Mus musculus Pramel7 Preferentially expressed antigen in melanoma-like protein 7

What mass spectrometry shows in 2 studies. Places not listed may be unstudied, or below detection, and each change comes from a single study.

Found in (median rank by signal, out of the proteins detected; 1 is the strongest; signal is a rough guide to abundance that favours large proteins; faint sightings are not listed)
• calvaria	#910 of 4600 (1 study)
• pelvis	#4300 of 6100 (1 study)

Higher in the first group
• mouse oocytes and preimplantation embryos | 8-cell embryo vs 4-cell embryo | 2.5× (n=3)